Title: Protein composition of primary mouse hepatocytes after 24 hours of 2D culture (rows 1–220 of 4841)

Hepatocytes were isolated from adult male C57BL/6NTac mice by collagenase perfusion, plated and kept in two-dimensional culture for 24 hours, then analysed by label-free data-independent mass spectrometry. Primary hepatocytes are a common in vitro liver model but start to dedifferentiate soon after plating. The study reports that the cultures still contain a minority of non-hepatocytes, including stellate and endothelial cells.

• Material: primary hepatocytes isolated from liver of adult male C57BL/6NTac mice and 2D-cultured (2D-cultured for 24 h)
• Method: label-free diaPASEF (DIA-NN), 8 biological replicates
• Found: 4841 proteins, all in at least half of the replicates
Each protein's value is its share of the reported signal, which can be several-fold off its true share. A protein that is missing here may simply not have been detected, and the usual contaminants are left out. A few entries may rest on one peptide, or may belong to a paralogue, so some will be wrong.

1. Fabp1 Fatty acid-binding protein, liver [P12710] [9100 ppm]
2. Sod1 Superoxide dismutase [Cu-Zn] [P08228] [7400 ppm]
3. Pdia3 Protein disulfide-isomerase A3 [P27773] [7300 ppm]
4. Hspa9 Stress-70 protein, mitochondrial [P38647] [7100 ppm]
5. Atp5f1a ATP synthase F(1) complex subunit alpha, mitochondrial [Q03265] [6900 ppm]
6. Scp2 Sterol carrier protein 2 [P32020] [6700 ppm]
7. Cyb5a Cytochrome b5 [P56395] [6700 ppm]
8. P4hb Protein disulfide-isomerase [P09103] [6500 ppm]
9. Hspa2/Hspa8 Heat shock-related 70 kDa protein 2 [P17156] [6300 ppm]
10. Cps1 Carbamoyl-phosphate synthase [ammonia], mitochondrial [Q8C196] [6200 ppm]
11. Cox5a Cytochrome c oxidase subunit 5A, mitochondrial [P12787] [6200 ppm]
12. Cox5b Cytochrome c oxidase subunit 5B, mitochondrial [P19536] [5900 ppm]
13. Prdx6 Peroxiredoxin-6 [O08709] [5800 ppm]
14. Krt18 Keratin, type I cytoskeletal 18 [P05784] [5700 ppm]
15. H1-2/H1-3 Histone H1.2 [P15864] [5700 ppm]
16. Hspe1 10 kDa heat shock protein, mitochondrial [Q64433] [5700 ppm]
17. Atp5pf ATP synthase peripheral stalk subunit F6, mitochondrial [P97450] [5500 ppm]
18. Mup1/Mup2 Major urinary protein 1 [P11588] [5500 ppm]
19. H1-4 Histone H1.4 [P43274] [5400 ppm]
20. Atp5f1d ATP synthase F(1) complex subunit delta, mitochondrial [Q9D3D9] [5200 ppm]
21. Ppia Peptidyl-prolyl cis-trans isomerase A [P17742] [5100 ppm]
22. Atp5f1b ATP synthase F(1) complex catalytic subunit beta, mitochondrial [P56480] [5100 ppm]
23. Krt8/Vim/Des/… Keratin, type II cytoskeletal 8 [P11679] [5100 ppm]
24. Uox Uricase [P25688] [5000 ppm]
25. Mif Macrophage migration inhibitory factor [P34884] [4900 ppm]
26. Tpm3/Tpm1/Tpm2 Tropomyosin alpha-3 chain [P21107] [4800 ppm]
27. Hmgcs2 Hydroxymethylglutaryl-CoA synthase, mitochondrial [P54869] [4800 ppm]
28. Dbi Acyl-CoA-binding protein [P31786] [4800 ppm]
29. Rps28 Small ribosomal subunit protein eS28 [P62858] [4700 ppm]
30. C1qbp Complement component 1 Q subcomponent-binding protein, mitochondrial [O35658] [4700 ppm]
31. Sdhb Succinate dehydrogenase [ubiquinone] iron-sulfur subunit, mitochondrial [Q9CQA3] [4500 ppm]
32. Actb/Actg1/Actg2 Actin, cytoplasmic 1 [P60710] [4400 ppm]
33. Hspd1 60 kDa heat shock protein, mitochondrial [P63038] [4400 ppm]
34. Uqcrfs1 Cytochrome b-c1 complex subunit Rieske, mitochondrial [Q9CR68] [4400 ppm]
35. Mup17/Mup1/Mup2 Major urinary protein 17 [B5X0G2] [4200 ppm]
36. Tubb4b Tubulin beta-4B chain [P68372] [4200 ppm]
37. Aldh2 Aldehyde dehydrogenase, mitochondrial [P47738] [4000 ppm]
38. Rida 2-iminobutanoate/2-iminopropanoate deaminase [P52760] [4000 ppm]
39. Hspa5 Endoplasmic reticulum chaperone BiP [P20029] [3900 ppm]
40. Hint1 Adenosine 5'-monophosphoramidase HINT1 [P70349] [3900 ppm]
41. Uqcrb Cytochrome b-c1 complex subunit 7 [Q9D855] [3900 ppm]
42. Pebp1 Phosphatidylethanolamine-binding protein 1 [P70296] [3900 ppm]
43. Hsp90b1/Hsp90ab1 Endoplasmin [P08113] [3800 ppm]
44. Atp5pd ATP synthase peripheral stalk subunit d, mitochondrial [Q9DCX2] [3800 ppm]
45. Ass1 Argininosuccinate synthase [P16460] [3800 ppm]
46. Cyb5b Cytochrome b5 type B [Q9CQX2] [3800 ppm]
47. H2az1/H2az2/H2ac20/… Histone H2A.Z [P0C0S6] [3700 ppm]
48. Adh1 Alcohol dehydrogenase 1 [P00329] [3700 ppm]
49. H2ac21 Histone H2A type 2-B [Q64522] [3600 ppm]
50. Uqcrh Cytochrome b-c1 complex subunit 6, mitochondrial [P99028] [3500 ppm]
51. Ssr1 Translocon-associated protein subunit alpha [Q9CY50] [3400 ppm]
52. Cox4i1 Cytochrome c oxidase subunit 4 isoform 1, mitochondrial [P19783] [3400 ppm]
53. Gapdh Glyceraldehyde-3-phosphate dehydrogenase [P16858] [3300 ppm]
54. Cat Catalase [P24270] [3300 ppm]
55. Mgst1 Microsomal glutathione S-transferase 1 [Q91VS7] [3300 ppm]
56. Mdh1 Malate dehydrogenase, cytoplasmic [P14152] [3200 ppm]
57. Pgrmc1 Membrane-associated progesterone receptor component 1 [O55022] [3100 ppm]
58. Fdx1 Adrenodoxin, mitochondrial [P46656] [3100 ppm]
59. Gstp1 Glutathione S-transferase P 1 [P19157] [3000 ppm]
60. Sec61b Protein transport protein Sec61 subunit beta [Q9CQS8] [2900 ppm]
61. Uqcrc1 Cytochrome b-c1 complex subunit 1, mitochondrial [Q9CZ13] [2900 ppm]
62. Ak3 GTP:AMP phosphotransferase AK3, mitochondrial [Q9WTP7] [2900 ppm]
63. Psme1 Proteasome activator complex subunit 1 [P97371] [2900 ppm]
64. Selenbp1/Selenbp2 Methanethiol oxidase [P17563] [2800 ppm]
65. Lrrc59 Leucine-rich repeat-containing protein 59 [Q922Q8] [2800 ppm]
66. Arg1 Arginase-1 [Q61176] [2800 ppm]
67. Pdia6 Protein disulfide-isomerase A6 [Q922R8] [2800 ppm]
68. Acaa2 3-ketoacyl-CoA thiolase, mitochondrial [Q8BWT1] [2700 ppm]
69. Cox6b1 Cytochrome c oxidase subunit 6B1 [P56391] [2700 ppm]
70. Txn Thioredoxin [P10639] [2700 ppm]
71. Ak2 Adenylate kinase 2, mitochondrial [Q9WTP6] [2600 ppm]
72. Etfa Electron transfer flavoprotein subunit alpha, mitochondrial [Q99LC5] [2600 ppm]
73. Calr Calreticulin [P14211] [2600 ppm]
74. Glo1 Lactoylglutathione lyase [Q9CPU0] [2600 ppm]
75. Ca3 Carbonic anhydrase 3 [P16015] [2500 ppm]
76. Ndrg2 Protein NDRG2 [Q9QYG0] [2500 ppm]
77. Anxa5 Annexin A5 [P48036] [2400 ppm]
78. Ndufs8 NADH dehydrogenase [ubiquinone] iron-sulfur protein 8, mitochondrial [Q8K3J1] [2400 ppm]
79. Gpx1 Glutathione peroxidase 1 [P11352] [2400 ppm]
80. Eno1 Alpha-enolase [P17182] [2400 ppm]
81. Ddt D-dopachrome decarboxylase [O35215] [2400 ppm]
82. Eef1a1 Elongation factor 1-alpha 1 [P10126] [2400 ppm]
83. Hbb-b1/Hbb-y Hemoglobin subunit beta-1 [P02088] [2300 ppm]
84. Ndufa7 NADH dehydrogenase [ubiquinone] 1 alpha subcomplex subunit 7 [Q9Z1P6] [2300 ppm]
85. Ahcy Adenosylhomocysteinase [P50247] [2300 ppm]
86. Ndufab1 Acyl carrier protein, mitochondrial [Q9CR21] [2300 ppm]
87. Ncl Nucleolin [P09405] [2300 ppm]
88. Aldob Fructose-bisphosphate aldolase B [Q91Y97] [2300 ppm]
89. Gstm1 Glutathione S-transferase Mu 1 [P10649] [2200 ppm]
90. Ces3a/Ces3b Carboxylesterase 3A [Q63880] [2200 ppm]
91. Rplp2 Large ribosomal subunit protein P2 [P99027] [2200 ppm]
92. Nherf1 Na(+)/H(+) exchange regulatory cofactor NHE-RF1 [P70441] [2200 ppm]
93. Prdx1 Peroxiredoxin-1 [P35700] [2100 ppm]
94. Tubb5 Tubulin beta-5 chain [P99024] [2100 ppm]
95. Pgk1 Phosphoglycerate kinase 1 [P09411] [2100 ppm]
96. Idh1 Isocitrate dehydrogenase [NADP] cytoplasmic [O88844] [2100 ppm]
97. Eef1d Elongation factor 1-delta [P57776] [2100 ppm]
98. Glud1 Glutamate dehydrogenase 1, mitochondrial [P26443] [2100 ppm]
99. Ywhag/Ywhae/Ywhaz/… 14-3-3 protein gamma [P61982] [2000 ppm]
100. Gsta3 Glutathione S-transferase A3 [P30115] [2000 ppm]
101. Park7 Parkinson disease protein 7 homolog [Q99LX0] [2000 ppm]
102. Ugt2b17 UDP-glucuronosyltransferase 2B17 [P17717] [2000 ppm]
103. Rps25 Small ribosomal subunit protein eS25 [P62852] [2000 ppm]
104. Prdx3 Thioredoxin-dependent peroxide reductase, mitochondrial [P20108] [1900 ppm]
105. Atp1b1 Sodium/potassium-transporting ATPase subunit beta-1 [P14094] [1900 ppm]
106. Rps27a Ubiquitin-ribosomal protein eS31 fusion protein [P62983] [1900 ppm]
107. Tubb1/Tubb4b/Tubb5/… Tubulin beta-1 chain [A2AQ07] [1800 ppm]
108. Bhmt Betaine--homocysteine S-methyltransferase 1 [O35490] [1800 ppm]
109. Timm13 Mitochondrial import inner membrane translocase subunit Tim13 [P62075] [1800 ppm]
110. Otc Ornithine transcarbamylase, mitochondrial [P11725] [1800 ppm]
111. Myl6/Myl6b Myosin light polypeptide 6 [Q60605] [1800 ppm]
112. Eef1b/Eef1d Elongation factor 1-beta [O70251] [1800 ppm]
113. Apoe Apolipoprotein E [P08226] [1800 ppm]
114. Etfb Electron transfer flavoprotein subunit beta [Q9DCW4] [1700 ppm]
115. Rps19 Small ribosomal subunit protein eS19 [Q9CZX8] [1700 ppm]
116. Prdx5 Peroxiredoxin-5, mitochondrial [P99029] [1700 ppm]
117. Hnrnpa2b1 Heterogeneous nuclear ribonucleoproteins A2/B1 [O88569] [1700 ppm]
118. Prdx4 Peroxiredoxin-4 [O08807] [1700 ppm]
119. Fxyd1 Phospholemman [Q9Z239] [1700 ppm]
120. Prkcsh Glucosidase 2 subunit beta [O08795] [1700 ppm]
121. Canx Calnexin [P35564] [1700 ppm]
122. Phb1 Prohibitin 1 [P67778] [1700 ppm]
123. Alb Albumin [P07724] [1700 ppm]
124. Atp5me ATP synthase F(0) complex subunit e, mitochondrial [Q06185] [1700 ppm]
125. Gsta4/Gsta3 Glutathione S-transferase A4 [P24472] [1700 ppm]
126. Tkfc Triokinase/FMN cyclase [Q8VC30] [1600 ppm]
127. Hspa8 Heat shock cognate 71 kDa protein [P63017] [1600 ppm]
128. Ethe1 Persulfide dioxygenase ETHE1, mitochondrial [Q9DCM0] [1600 ppm]
129. Mcfd2 Multiple coagulation factor deficiency protein 2 homolog [Q8K5B2] [1600 ppm]
130. Txn2 Thioredoxin, mitochondrial [P97493] [1600 ppm]
131. Fau Ubiquitin-like FUBI-ribosomal protein eS30 fusion protein [P62862] [1600 ppm]
132. Slc25a5 ADP/ATP translocase 2 [P51881] [1600 ppm]
133. Cnpy2 Protein canopy homolog 2 [Q9QXT0] [1600 ppm]
134. Hsp90ab1 Heat shock protein HSP 90-beta [P11499] [1600 ppm]
135. Ftl1 Ferritin light chain 1 [P29391] [1600 ppm]
136. Gpd1 Glycerol-3-phosphate dehydrogenase [NAD(+)], cytoplasmic [P13707] [1600 ppm]
137. Glrx5 Glutaredoxin-related protein 5, mitochondrial [Q80Y14] [1600 ppm]
138. Apoa1 Apolipoprotein A-I [Q00623] [1500 ppm]
139. Ndufv2 NADH dehydrogenase [ubiquinone] flavoprotein 2, mitochondrial [Q9D6J6] [1500 ppm]
140. Atp5po ATP synthase peripheral stalk subunit OSCP, mitochondrial [Q9DB20] [1500 ppm]
141. Aldh1l1 Cytosolic 10-formyltetrahydrofolate dehydrogenase [Q8R0Y6] [1500 ppm]
142. Hnrnpk Heterogeneous nuclear ribonucleoprotein K [P61979] [1500 ppm]
143. Cox7a2 Cytochrome c oxidase subunit 7A2, mitochondrial [P48771] [1500 ppm]
144. Got2 Aspartate aminotransferase, mitochondrial [P05202] [1500 ppm]
145. Anp32a Acidic leucine-rich nuclear phosphoprotein 32 family member A [O35381] [1500 ppm]
146. Rps21 Small ribosomal subunit protein eS21 [Q9CQR2] [1500 ppm]
147. Manf Mesencephalic astrocyte-derived neurotrophic factor [Q9CXI5] [1500 ppm]
148. Ywhaz 14-3-3 protein zeta/delta [P63101] [1500 ppm]
149. Acaa1b/Acaa1a 3-ketoacyl-CoA thiolase B, peroxisomal [Q8VCH0] [1500 ppm]
150. Txndc5 Thioredoxin domain-containing protein 5 [Q91W90] [1400 ppm]
151. Rgn Regucalcin [Q64374] [1400 ppm]
152. Myl12b/Myl9 Myosin regulatory light chain 12B [Q3THE2] [1400 ppm]
153. Haao 3-hydroxyanthranilate 3,4-dioxygenase [Q78JT3] [1400 ppm]
154. Ctsb Cathepsin B [P10605] [1400 ppm]
155. Hibadh 3-hydroxyisobutyrate dehydrogenase, mitochondrial [Q99L13] [1400 ppm]
156. Hadhb Trifunctional enzyme subunit beta, mitochondrial [Q99JY0] [1400 ppm]
157. Cmpk1 UMP-CMP kinase [Q9DBP5] [1400 ppm]
158. Hsp90aa1/Hsp90ab1 Heat shock protein HSP 90-alpha [P07901] [1400 ppm]
159. Sod2 Superoxide dismutase [Mn], mitochondrial [P09671] [1400 ppm]
160. Tpi1 Triosephosphate isomerase [P17751] [1400 ppm]
161. Vdac1 Non-selective voltage-gated ion channel VDAC1 [Q60932] [1400 ppm]
162. H1-0 Histone H1.0 [P10922] [1300 ppm]
163. Fbp1 Fructose-1,6-bisphosphatase 1 [Q9QXD6] [1300 ppm]
164. Ndufv3 NADH dehydrogenase [ubiquinone] flavoprotein 3, mitochondrial [Q8BK30] [1300 ppm]
165. Trap1 Heat shock protein 75 kDa, mitochondrial [Q9CQN1] [1300 ppm]
166. Pnpo Pyridoxine-5'-phosphate oxidase [Q91XF0] [1300 ppm]
167. Cox6a1 Cytochrome c oxidase subunit 6A1, mitochondrial [P43024] [1300 ppm]
168. Acadm Medium-chain specific acyl-CoA dehydrogenase, mitochondrial [P45952] [1300 ppm]
169. Ptma Prothymosin alpha [P26350] [1300 ppm]
170. Suclg2 Succinate--CoA ligase [GDP-forming] subunit beta, mitochondrial [Q9Z2I8] [1300 ppm]
171. Dbt Lipoamide acyltransferase component of branched-chain alpha-keto acid dehydrogenase complex, mitochondrial [P53395] [1200 ppm]
172. Mup20 Major urinary protein 20 [Q5FW60] [1200 ppm]
173. H4c1 Histone H4 [P62806] [1200 ppm]
174. Mrpl12 Large ribosomal subunit protein bL12m [Q9DB15] [1200 ppm]
175. Dlst Dihydrolipoyllysine-residue succinyltransferase component of 2-oxoglutarate dehydrogenase complex, mitochondrial [Q9D2G2] [1200 ppm]
176. Psap Prosaposin [Q61207] [1200 ppm]
177. Hebp1 Heme-binding protein 1 [Q9R257] [1200 ppm]
178. Ldha L-lactate dehydrogenase A chain [P06151] [1200 ppm]
179. Mtco2 Cytochrome c oxidase subunit 2 [P00405] [1200 ppm]
180. Psmc3 26S proteasome regulatory subunit 6A [O88685] [1200 ppm]
181. Ndufb8 NADH dehydrogenase [ubiquinone] 1 beta subcomplex subunit 8, mitochondrial [Q9D6J5] [1200 ppm]
182. Vapb/Vapa Vesicle-associated membrane protein-associated protein B [Q9QY76] [1200 ppm]
183. Fus RNA-binding protein FUS [P56959] [1200 ppm]
184. Saa1 Serum amyloid A-1 protein [P05366] [1200 ppm]
185. Cyc1 Cytochrome c1, heme protein, mitochondrial [Q9D0M3] [1100 ppm]
186. Sord Sorbitol dehydrogenase [Q64442] [1100 ppm]
187. Pcbp1 Poly(rC)-binding protein 1 [P60335] [1100 ppm]
188. Timm8a1 Mitochondrial import inner membrane translocase subunit Tim8 A [Q9WVA2] [1100 ppm]
189. Cyb5r3 NADH-cytochrome b5 reductase 3 [Q9DCN2] [1100 ppm]
190. Mup2 Major urinary protein 2 [P11589] [1100 ppm]
191. Acat1 Acetyl-CoA acetyltransferase, mitochondrial [Q8QZT1] [1100 ppm]
192. Bsg Basigin [P18572] [1100 ppm]
193. Saa2 Serum amyloid A-2 protein [P05367] [1100 ppm]
194. Aldh6a1 Methylmalonate-semialdehyde/malonate-semialdehyde dehydrogenase [acylating], mitochondrial [Q9EQ20] [1100 ppm]
195. Ddah1 N(G),N(G)-dimethylarginine dimethylaminohydrolase 1 [Q9CWS0] [1100 ppm]
196. Pcbd1 Pterin-4-alpha-carbinolamine dehydratase [P61458] [1100 ppm]
197. Cfl1/Cfl2 Cofilin-1 [P18760] [1100 ppm]
198. Ctsz Cathepsin Z [Q9WUU7] [1100 ppm]
199. H2bc7/H2bc14/H2bc3/… Histone H2B type 1-F/J/L [P10853] [1100 ppm]
200. Rps20 Small ribosomal subunit protein uS10 [P60867] [1100 ppm]
201. Mat1a S-adenosylmethionine synthase isoform type-1 [Q91X83] [1100 ppm]
202. Calm1/Calm2/Calm3 Calmodulin-1 [P0DP26] [1000 ppm]
203. Pc Pyruvate carboxylase, mitochondrial [Q05920] [1000 ppm]
204. Serpina1b/Serpina1c/Serpina1d Alpha-1-antitrypsin 1-2 [P22599] [1000 ppm]
205. Q91V76 Ester hydrolase C11orf54 homolog [1000 ppm]
206. Mup3 Major urinary protein 3 [P04939] [1000 ppm]
207. Mdh2 Malate dehydrogenase, mitochondrial [P08249] [1000 ppm]
208. Atox1 Copper transport protein ATOX1 [O08997] [1000 ppm]
209. Pccb Propionyl-CoA carboxylase beta chain, mitochondrial [Q99MN9] [1000 ppm]
210. Clu Clusterin [Q06890] [1000 ppm]
211. Cyp2e1 Cytochrome P450 2E1 [Q05421] [990 ppm]
212. Anxa6 Annexin A6 [P14824] [990 ppm]
213. Dmgdh Dimethylglycine dehydrogenase, mitochondrial [Q9DBT9] [990 ppm]
214. Tuba4a/Tuba1c Tubulin alpha-4A chain [P68368] [990 ppm]
215. Tuba1c Tubulin alpha-1C chain [P68373] [980 ppm]
216. Vtn Vitronectin [P29788] [980 ppm]
217. Ces3b Carboxylesterase 3B [Q8VCU1] [980 ppm]
218. Npm1 Nucleophosmin [Q61937] [980 ppm]
219. Atp5mf ATP synthase F(0) complex subunit f, mitochondrial [P56135] [980 ppm]
220. Glyat Glycine N-acyltransferase [Q91XE0] [980 ppm]

Liver enzymes such as CPS1, argininosuccinate synthase, uricase, HMG-CoA synthase 2 and alcohol dehydrogenase 1 remain among the most abundant proteins, alongside liver fatty acid-binding protein and keratins 8 and 18. Mitochondrial ATP synthase and respiratory-chain subunits are strongly represented.